## Proteome of cultured human granulosa cells from IVF follicular fluid (1 to 229 of 4598)

Granulosa cells were isolated from follicular fluid collected during oocyte retrieval for assisted reproduction, with cells pooled from several patients per batch, and cultured for 3 days in DMEM/F12 with fetal calf serum. Half of each batch was frozen slowly in serum with DMSO and thawed before culture, and the other half was cultured fresh. Both halves are combined here. In culture these cells luteinize, shifting from a preovulatory follicle-like state toward that of corpus luteum cells, which make progesterone.

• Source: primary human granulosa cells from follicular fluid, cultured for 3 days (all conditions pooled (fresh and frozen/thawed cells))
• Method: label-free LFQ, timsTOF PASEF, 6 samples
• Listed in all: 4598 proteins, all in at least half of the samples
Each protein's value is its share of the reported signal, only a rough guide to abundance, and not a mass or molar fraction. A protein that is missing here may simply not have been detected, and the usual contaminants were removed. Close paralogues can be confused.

| rank | gene name | description | amount (%) |
| --- | --- | --- | --- |
| 1 | ACTG1 | Actin, cytoplasmic 2 | 2.5 |
| 2 | GAPDH | Glyceraldehyde-3-phosphate dehydrogenase | 1.5 |
| 3 | VIM | Vimentin | 1.4 |
| 4 | CYP11A1 | Cholesterol side-chain cleavage enzyme, mitochondrial | 1.3 |
| 5 | HSPD1 | 60 kDa heat shock protein, mitochondrial | 1 |
| 6 | FLNB | Filamin-B | 1 |
| 7 | CALR | Calreticulin | 0.9 |
| 8 | MYH9 | Myosin-9 | 0.86 |
| 9 | ENO1 | Alpha-enolase | 0.84 |
| 10 | P4HB | Protein disulfide-isomerase | 0.84 |
| 11 | FLNA | Filamin-A | 0.77 |
| 12 | HSD3B2 | 3 beta-hydroxysteroid dehydrogenase/Delta 5-->4-isomerase type 2 | 0.77 |
| 13 | EEF1A1/EEF1A1P5 | Elongation factor 1-alpha 1 | 0.66 |
| 14 | PDIA3 | Protein disulfide-isomerase A3 | 0.66 |
| 15 | HSP90AB1 | Heat shock protein HSP 90-beta | 0.64 |
| 16 | HSPA8 | Heat shock cognate 71 kDa protein | 0.63 |
| 17 | HSPA5 | Endoplasmic reticulum chaperone BiP | 0.63 |
| 18 | EPHX1 | Epoxide hydrolase 1 | 0.63 |
| 19 | ATP5F1B | ATP synthase F(1) complex subunit beta, mitochondrial | 0.63 |
| 20 | HSP90B1 | Endoplasmin | 0.62 |
| 21 | TUBA1B | Tubulin alpha-1B chain | 0.62 |
| 22 | TPI1 | Triosephosphate isomerase | 0.61 |
| 23 | LDHA | L-lactate dehydrogenase A chain | 0.56 |
| 24 | PKM | Pyruvate kinase PKM | 0.55 |
| 25 | ANXA2/ANXA2P2 | Annexin A2 | 0.55 |
| 26 | ALDOA | Fructose-bisphosphate aldolase A | 0.53 |
| 27 | VCP | Transitional endoplasmic reticulum ATPase | 0.49 |
| 28 | PLEC | Plectin | 0.48 |
| 29 | TUBB4B | Tubulin beta-4B chain | 0.47 |
| 30 | EEF2 | Elongation factor 2 | 0.46 |
| 31 | CLTC | Clathrin heavy chain 1 | 0.42 |
| 32 | DHCR24 | Delta(24)-sterol reductase | 0.41 |
| 33 | UBA1 | Ubiquitin-like modifier-activating enzyme 1 | 0.4 |
| 34 | H2AC14/H2AC12/H2AJ/… | Histone H2A type 1-J | 0.39 |
| 35 | FASN | Fatty acid synthase | 0.38 |
| 36 | HSPA9 | Stress-70 protein, mitochondrial | 0.37 |
| 37 | PGK1 | Phosphoglycerate kinase 1 | 0.37 |
| 38 | MDH2 | Malate dehydrogenase, mitochondrial | 0.36 |
| 39 | HSP90AA1 | Heat shock protein HSP 90-alpha | 0.35 |
| 40 | SCARB1 | Scavenger receptor class B member 1 | 0.35 |
| 41 | RDX | Radixin | 0.35 |
| 42 | GANAB | Neutral alpha-glucosidase AB | 0.34 |
| 43 | HNRNPK | Heterogeneous nuclear ribonucleoprotein K | 0.33 |
| 44 | SPTAN1 | Spectrin alpha chain, non-erythrocytic 1 | 0.33 |
| 45 | SERPINH1 | Serpin H1 | 0.3 |
| 46 | TLN1 | Talin-1 | 0.29 |
| 47 | HNRNPA2B1 | Heterogeneous nuclear ribonucleoproteins A2/B1 | 0.29 |
| 48 | HYOU1 | Hypoxia up-regulated protein 1 | 0.28 |
| 49 | ACTN4 | Alpha-actinin-4 | 0.27 |
| 50 | ATP5F1A | ATP synthase F(1) complex subunit alpha, mitochondrial | 0.27 |
| 51 | PGAM1 | Phosphoglycerate mutase 1 | 0.27 |
| 52 | YWHAZ | 14-3-3 protein zeta/delta | 0.27 |
| 53 | TAGLN2 | Transgelin-2 | 0.27 |
| 54 | CANX | Calnexin | 0.26 |
| 55 | RPN1 | Dolichyl-diphosphooligosaccharide--protein glycosyltransferase subunit 1 | 0.25 |
| 56 | DYNC1H1 | Cytoplasmic dynein 1 heavy chain 1 | 0.25 |
| 57 | CFL1 | Cofilin-1 | 0.25 |
| 58 | SPTBN1 | Spectrin beta chain, non-erythrocytic 1 | 0.25 |
| 59 | ACTC1/ACTA1 | Actin, alpha cardiac muscle 1 | 0.25 |
| 60 | CKAP4 | Cytoskeleton-associated protein 4 | 0.25 |
| 61 | IQGAP1 | Ras GTPase-activating-like protein IQGAP1 | 0.25 |
| 62 | DPYSL3 | Dihydropyrimidinase-related protein 3 | 0.25 |
| 63 | PRKDC | DNA-dependent protein kinase catalytic subunit | 0.24 |
| 64 | YWHAE | 14-3-3 protein epsilon | 0.24 |
| 65 | KTN1 | Kinectin | 0.23 |
| 66 | NPM1 | Nucleophosmin | 0.23 |
| 67 | C1QBP | Complement component 1 Q subcomponent-binding protein, mitochondrial | 0.22 |
| 68 | ANXA6 | Annexin A6 | 0.22 |
| 69 | LMNA | Prelamin-A/C | 0.22 |
| 70 | ANXA5 | Annexin A5 | 0.21 |
| 71 | FDXR | NADPH:adrenodoxin oxidoreductase, mitochondrial | 0.21 |
| 72 | CTSD | Cathepsin D | 0.2 |
| 73 | PGRMC1 | Membrane-associated progesterone receptor component 1 | 0.2 |
| 74 | EPRS1 | Bifunctional glutamate/proline--tRNA ligase | 0.2 |
| 75 | LONP1 | Lon protease homolog, mitochondrial | 0.2 |
| 76 | RPN2 | Dolichyl-diphosphooligosaccharide--protein glycosyltransferase subunit 2 | 0.2 |
| 77 | RRBP1 | Ribosome-binding protein 1 | 0.2 |
| 78 | GPI | Glucose-6-phosphate isomerase | 0.2 |
| 79 | LRPPRC | Leucine-rich PPR motif-containing protein, mitochondrial | 0.19 |
| 80 | GJA1 | Gap junction alpha-1 protein | 0.19 |
| 81 | H2BC14/H2BC15/H2BC9/… | Histone H2B type 1-M | 0.19 |
| 82 | GSTA1/GSTA2 | Glutathione S-transferase A1 | 0.19 |
| 83 | PDIA4 | Protein disulfide-isomerase A4 | 0.18 |
| 84 | LDHB | L-lactate dehydrogenase B chain | 0.18 |
| 85 | RCN1 | Reticulocalbin-1 | 0.18 |
| 86 | ACADVL | Very long-chain specific acyl-CoA dehydrogenase, mitochondrial | 0.18 |
| 87 | PLOD2 | Procollagen-lysine,2-oxoglutarate 5-dioxygenase 2 | 0.17 |
| 88 | IPO5 | Importin-5 | 0.17 |
| 89 | TXNDC5 | Thioredoxin domain-containing protein 5 | 0.17 |
| 90 | PDIA6 | Protein disulfide-isomerase A6 | 0.17 |
| 91 | HADHA | Trifunctional enzyme subunit alpha, mitochondrial | 0.17 |
| 92 | IDH1 | Isocitrate dehydrogenase [NADP] cytoplasmic | 0.17 |
| 93 | RPLP0/RPLP0P6 | Large ribosomal subunit protein uL10 | 0.17 |
| 94 | VCL | Vinculin | 0.16 |
| 95 | FSCN1 | Fascin | 0.16 |
| 96 | CALU | Calumenin | 0.16 |
| 97 | VDAC1 | Non-selective voltage-gated ion channel VDAC1 | 0.16 |
| 98 | FDX1 | Adrenodoxin, mitochondrial | 0.16 |
| 99 | PTBP1 | Polypyrimidine tract-binding protein 1 | 0.16 |
| 100 | POR | NADPH--cytochrome P450 reductase | 0.16 |
| 101 | RBP1 | Retinol-binding protein 1 | 0.16 |
| 102 | SND1 | Staphylococcal nuclease domain-containing protein 1 | 0.15 |
| 103 | PPIA | Peptidyl-prolyl cis-trans isomerase A | 0.15 |
| 104 | RTN4 | Reticulon-4 | 0.15 |
| 105 | TUBB | Tubulin beta chain | 0.15 |
| 106 | HNRNPA1/HNRNPA1L2/HNRNPA1L3 | Heterogeneous nuclear ribonucleoprotein A1 | 0.15 |
| 107 | BASP1 | Brain acid soluble protein 1 | 0.15 |
| 108 | ERMP1 | Endoplasmic reticulum metallopeptidase 1 | 0.15 |
| 109 | CCT2 | T-complex protein 1 subunit beta | 0.15 |
| 110 | HUWE1 | E3 ubiquitin-protein ligase HUWE1 | 0.15 |
| 111 | HNRNPL | Heterogeneous nuclear ribonucleoprotein L | 0.15 |
| 112 | TKT | Transketolase | 0.15 |
| 113 | PPP2R1A | Serine/threonine-protein phosphatase 2A 65 kDa regulatory subunit A alpha isoform | 0.15 |
| 114 | DHX9 | ATP-dependent RNA helicase A | 0.14 |
| 115 | TUFM | Elongation factor Tu, mitochondrial | 0.14 |
| 116 | GDI2 | Rab GDP dissociation inhibitor beta | 0.14 |
| 117 | XRCC5 | X-ray repair cross-complementing protein 5 | 0.14 |
| 118 | ALDH3A2 | Aldehyde dehydrogenase family 3 member A2 | 0.14 |
| 119 | HNRNPH1 | Heterogeneous nuclear ribonucleoprotein H | 0.14 |
| 120 | MYL6 | Myosin light polypeptide 6 | 0.14 |
| 121 | PHB1 | Prohibitin 1 | 0.14 |
| 122 | YWHAQ | 14-3-3 protein theta | 0.14 |
| 123 | ACTR3 | Actin-related protein 3 | 0.14 |
| 124 | YWHAG | 14-3-3 protein gamma | 0.14 |
| 125 | CS | Citrate synthase, mitochondrial | 0.14 |
| 126 | ATP1A1 | Sodium/potassium-transporting ATPase subunit alpha-1 | 0.14 |
| 127 | H4C1 | Histone H4 | 0.14 |
| 128 | ATP2A2 | Sarcoplasmic/endoplasmic reticulum calcium ATPase 2 | 0.14 |
| 129 | NOMO2/NOMO3 | BOS complex subunit NOMO2 | 0.14 |
| 130 | S100A11 | Protein S100-A11 | 0.13 |
| 131 | HSD17B4 | Peroxisomal multifunctional enzyme type 2 | 0.13 |
| 132 | PRDX6 | Peroxiredoxin-6 | 0.13 |
| 133 | UGGT1 | UDP-glucose:glycoprotein glucosyltransferase 1 | 0.13 |
| 134 | PRDX4 | Peroxiredoxin-4 | 0.13 |
| 135 | UCHL1 | Ubiquitin carboxyl-terminal hydrolase isozyme L1 | 0.13 |
| 136 | FH | Fumarate hydratase, mitochondrial | 0.13 |
| 137 | PGD | 6-phosphogluconate dehydrogenase, decarboxylating | 0.13 |
| 138 | ACO2 | Aconitate hydratase, mitochondrial | 0.13 |
| 139 | NAMPT | Nicotinamide phosphoribosyltransferase | 0.13 |
| 140 | PLIN3 | Perilipin-3 | 0.13 |
| 141 | ILF3 | Interleukin enhancer-binding factor 3 | 0.13 |
| 142 | GSTP1 | Glutathione S-transferase P | 0.13 |
| 143 | HSD11B1 | 11-beta-hydroxysteroid dehydrogenase 1 | 0.12 |
| 144 | HLA-A | HLA class I histocompatibility antigen, A alpha chain | 0.12 |
| 145 | IMMT | MICOS complex subunit MIC60 | 0.12 |
| 146 | CCT6A | T-complex protein 1 subunit zeta | 0.12 |
| 147 | MVP | Major vault protein | 0.12 |
| 148 | MATR3 | Matrin-3 | 0.12 |
| 149 | NCL | Nucleolin | 0.12 |
| 150 | HSPA4 | Heat shock 70 kDa protein 4 | 0.12 |
| 151 | CCT5 | T-complex protein 1 subunit epsilon | 0.12 |
| 152 | CAP1 | Adenylyl cyclase-associated protein 1 | 0.12 |
| 153 | HNRNPU | Heterogeneous nuclear ribonucleoprotein U | 0.12 |
| 154 | ME2 | NAD-dependent malic enzyme, mitochondrial | 0.12 |
| 155 | GALNT2 | Polypeptide N-acetylgalactosaminyltransferase 2 | 0.11 |
| 156 | XRCC6 | X-ray repair cross-complementing protein 6 | 0.11 |
| 157 | SSR4 | Translocon-associated protein subunit delta | 0.11 |
| 158 | ACLY | ATP-citrate synthase | 0.11 |
| 159 | TPM4 | Tropomyosin alpha-4 chain | 0.11 |
| 160 | UQCRC1 | Cytochrome b-c1 complex subunit 1, mitochondrial | 0.11 |
| 161 | CYB5R3 | NADH-cytochrome b5 reductase 3 | 0.11 |
| 162 | PLOD1 | Procollagen-lysine,2-oxoglutarate 5-dioxygenase 1 | 0.11 |
| 163 | VAPA | Vesicle-associated membrane protein-associated protein A | 0.1 |
| 164 | RPL7 | Large ribosomal subunit protein uL30 | 0.1 |
| 165 | PRDX2 | Peroxiredoxin-2 | 0.1 |
| 166 | NME2/NME2P1 | Nucleoside diphosphate kinase B | 0.1 |
| 167 | EEF1D | Elongation factor 1-delta | 0.1 |
| 168 | MIER1 | Mesoderm induction early response protein 1 | 0.1 |
| 169 | CLIC1 | Chloride intracellular channel protein 1 | 0.1 |
| 170 | KPNB1 | Importin subunit beta-1 | 0.1 |
| 171 | ATP2B4 | Plasma membrane calcium-transporting ATPase 4 | 0.1 |
| 172 | EEF1G | Elongation factor 1-gamma | 0.1 |
| 173 | FKBP10 | Peptidyl-prolyl cis-trans isomerase FKBP10 | 0.1 |
| 174 | WDR1 | WD repeat-containing protein 1 | 0.099 |
| 175 | ACAA2 | 3-ketoacyl-CoA thiolase, mitochondrial | 0.098 |
| 176 | MYH10 | Myosin-10 | 0.098 |
| 177 | ETFA | Electron transfer flavoprotein subunit alpha, mitochondrial | 0.097 |
| 178 | SYNCRIP | Heterogeneous nuclear ribonucleoprotein Q | 0.097 |
| 179 | PRDX3 | Thioredoxin-dependent peroxide reductase, mitochondrial | 0.097 |
| 180 | RPSA | Small ribosomal subunit protein uS2 | 0.097 |
| 181 | UGP2 | UTP--glucose-1-phosphate uridylyltransferase | 0.096 |
| 182 | PRKCSH | Glucosidase 2 subunit beta | 0.096 |
| 183 | EZR | Ezrin | 0.096 |
| 184 | SFPQ | Splicing factor, proline- and glutamine-rich | 0.095 |
| 185 | PRDX1 | Peroxiredoxin-1 | 0.094 |
| 186 | MARCKS | Myristoylated alanine-rich C-kinase substrate | 0.093 |
| 187 | ITPR1 | Inositol 1,4,5-trisphosphate receptor type 1 | 0.093 |
| 188 | TCP1 | T-complex protein 1 subunit alpha | 0.093 |
| 189 | AHNAK | Neuroblast differentiation-associated protein AHNAK | 0.093 |
| 190 | CCT3 | T-complex protein 1 subunit gamma | 0.093 |
| 191 | P4HA2 | Prolyl 4-hydroxylase subunit alpha-2 | 0.092 |
| 192 | IARS1 | Isoleucine--tRNA ligase, cytoplasmic | 0.092 |
| 193 | CAND1 | Cullin-associated NEDD8-dissociated protein 1 | 0.092 |
| 194 | PSMD2 | 26S proteasome non-ATPase regulatory subunit 2 | 0.092 |
| 195 | HNRNPR | Heterogeneous nuclear ribonucleoprotein R | 0.091 |
| 196 | HNRNPA3 | Heterogeneous nuclear ribonucleoprotein A3 | 0.09 |
| 197 | AP2B1 | AP-2 complex subunit beta | 0.09 |
| 198 | CTNNA1 | Catenin alpha-1 | 0.089 |
| 199 | LGALS1 | Galectin-1 | 0.089 |
| 200 | SOD1 | Superoxide dismutase [Cu-Zn] | 0.087 |
| 201 | NAP1L1 | Nucleosome assembly protein 1-like 1 | 0.087 |
| 202 | STIP1 | Stress-induced-phosphoprotein 1 | 0.086 |
| 203 | AADAC | Arylacetamide deacetylase | 0.086 |
| 204 | SNRNP200 | U5 small nuclear ribonucleoprotein 200 kDa helicase | 0.086 |
| 205 | GPC6 | Glypican-6 | 0.085 |
| 206 | TXNRD1 | Thioredoxin reductase 1, cytoplasmic | 0.085 |
| 207 | DECR1 | 2,4-dienoyl-CoA reductase [(3E)-enoyl-CoA-producing], mitochondrial | 0.085 |
| 208 | FN1 | Fibronectin | 0.085 |
| 209 | TMED10 | Transmembrane emp24 domain-containing protein 10 | 0.084 |
| 210 | CCT7 | T-complex protein 1 subunit eta | 0.084 |
| 211 | OGDH | 2-oxoglutarate dehydrogenase complex component E1 | 0.084 |
| 212 | COPB1 | Coatomer subunit beta | 0.084 |
| 213 | ILF2 | Interleukin enhancer-binding factor 2 | 0.083 |
| 214 | DSP | Desmoplakin | 0.083 |
| 215 | YWHAB | 14-3-3 protein beta/alpha | 0.082 |
| 216 | GOLGB1 | Golgin subfamily B member 1 | 0.082 |
| 217 | RPL3 | Large ribosomal subunit protein uL3 | 0.082 |
| 218 | SLC25A3 | Phosphate carrier protein, mitochondrial | 0.082 |
| 219 | RPS27A | Ubiquitin-ribosomal protein eS31 fusion protein | 0.082 |
| 220 | VDAC2 | Non-selective voltage-gated ion channel VDAC2 | 0.081 |
| 221 | ITGB1 | Integrin beta-1 | 0.081 |
| 222 | EIF4A1 | Eukaryotic initiation factor 4A-I | 0.08 |
| 223 | HSD17B10 | 3-hydroxyacyl-CoA dehydrogenase type-2 | 0.08 |
| 224 | DDOST | Dolichyl-diphosphooligosaccharide--protein glycosyltransferase 48 kDa subunit | 0.08 |
| 225 | PCBP1 | Poly(rC)-binding protein 1 | 0.08 |
| 226 | EIF5A/EIF5AL1 | Eukaryotic translation initiation factor 5A-1 | 0.079 |
| 227 | HNRNPM | Heterogeneous nuclear ribonucleoprotein M | 0.079 |
| 228 | ALDOC | Fructose-bisphosphate aldolase C | 0.079 |
| 229 | DLD | Dihydrolipoyl dehydrogenase, mitochondrial | 0.078 |

Progesterone-synthesis machinery ranks near the top: the cholesterol side-chain cleavage enzyme CYP11A1 and 3β-hydroxysteroid dehydrogenase HSD3B2 sit among the most abundant proteins, with the HDL cholesterol receptor SCARB1 and DHCR24 close behind. This fits luteinizing cells that take up cholesterol and convert it to progesterone. ER chaperones such as calreticulin, BiP and endoplasmin, together with glycolytic enzymes, are also prominent. Values are shares of total protein intensity, not absolute amounts. The six samples are paired fresh and frozen/thawed halves of three batches, each pooled from several patients, so they are not six independent donors.